# C9orf152 Uncharacterized protein C9orf152, Homo sapiens [Q5JTZ5]

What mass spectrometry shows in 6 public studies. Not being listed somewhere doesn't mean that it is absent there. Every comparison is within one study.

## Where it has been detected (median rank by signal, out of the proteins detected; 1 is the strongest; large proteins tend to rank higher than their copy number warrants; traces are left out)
- sperm | #2700 of 5000 (1 study)
- prostate cancer organoids | #3200 of 7100 (1 study)
- pancreas | #3400 of 6200 (1 study)
- colon organoids | #4200 of 6800 (1 study)

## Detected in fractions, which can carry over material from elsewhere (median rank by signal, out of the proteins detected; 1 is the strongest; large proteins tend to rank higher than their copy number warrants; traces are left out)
- seminal plasma, extracellular vesicles | #540 of 2200 (1 study)

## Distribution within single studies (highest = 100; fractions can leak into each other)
- HCC1419 cells 100, T47D cells 36, MDA-MB-157 cells 11, BT-20 cells 11, down to SUM149PT cells 9